== Echdc3 (Enoyl-CoA hydratase domain-containing protein 3, mitochondrial), Rattus norvegicus ==

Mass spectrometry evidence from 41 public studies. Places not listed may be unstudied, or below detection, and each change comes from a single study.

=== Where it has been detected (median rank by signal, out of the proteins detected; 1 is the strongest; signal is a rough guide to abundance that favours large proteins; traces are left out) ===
liver | rank 370 of 3000 (14 studies, middle half 280 to 520)
primary hepatocytes | rank 540 of 2200 (1 study)
kidney tubules | rank 1000 of 5900 (1 study)
kidney | rank 900 of 4000 (6 studies, 760 to 3600)
prostate | rank 920 of 3900 (1 study)
liver microtissues | rank 480 of 880 (1 study)
bone marrow mesenchymal stromal cells | rank 1400 of 7300 (1 study)
submandibular gland | rank 1200 of 4700 (1 study)
glomerulus | rank 1500 of 6200 (1 study)
heart | rank 1400 of 4300 (8 studies, middle half 1200 to 1700)
heart ventricle | rank 1200 of 2100 (1 study)
atrial cardiomyocytes | rank 1700 of 4400 (1 study)
heart left ventricle | rank 1600 of 3300 (4 studies, 1600 to 2100)
testis | rank 1500 of 2800 (1 study)
left ventricle | rank 2500 of 5400 (1 study)
right ventricle | rank 2700 of 5300 (1 study)
skeletal muscle | rank 2300 of 3400 (1 study)
NR8383 cells | rank 3200 of 6000 (1 study)
neurointermediate lobe of pituitary | rank 4300 of 7400 (2 studies, 4200 to 4500)

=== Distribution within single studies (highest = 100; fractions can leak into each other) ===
left ventricle 100, right ventricle 92, right atrium 15, left atrium 11
liver 100, kidney 25, heart 10, skeletal muscle 8, down to testis 2
kidney 100, skeletal muscle 59, lung 24, testis 12

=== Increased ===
angiotumoroids of primary rat breast tumor cells co-cultured with adipose-derived microvascular fragments in low-attachment culture vs spheroids of primary rat breast tumor cells grown in low-attachment culture; angiotumoroid (tumor cells plus microvascular fragments) vs tumor cell spheroid: 2.8-fold (n=4)
hippocampus of 8.5-month-old male rats; NHE6 knockout vs wild type: 1.4-fold (n=7)

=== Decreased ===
liver of adult female Wistar rats; pregnancy (day 18 of gestation) vs non-pregnant: 1.5-fold (n=7)
neonatal rat ventricular myocytes in culture; Tbx18 transduction vs GFP transduction: 1.3-fold (n=5)

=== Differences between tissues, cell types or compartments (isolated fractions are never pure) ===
Rattus norvegicus; brain vs liver: quantified only in liver (n=3)
Rattus norvegicus; kidney vs lung: 11-fold higher (n=8, technical repeats)
Rattus norvegicus; kidney vs liver: 2.5-fold lower (n=3)
Rattus norvegicus; tubules vs glomeruli, after ex vivo perifusion: 2.3-fold higher (n=3)
heart tissue of rats; left atrium vs left ventricle: 9.5-fold lower (n=3)
Rattus norvegicus; liver vs brain: quantified only in liver (n=8, technical repeats)
Rattus norvegicus; lung vs kidney: 4.4-fold lower (n=4)
Rattus norvegicus; skeletal muscle vs liver, both fresh frozen: 4.6-fold lower (n=4)
heart tissue of rats; right atrium vs right ventricle: 5.1-fold lower (n=3)
Rattus norvegicus; testis vs liver, both fresh frozen: 10-fold lower (n=4)
Rattus norvegicus; testis vs kidney: 7.9-fold lower (n=4)
Rattus norvegicus; testis vs liver: quantified only in liver (n=3)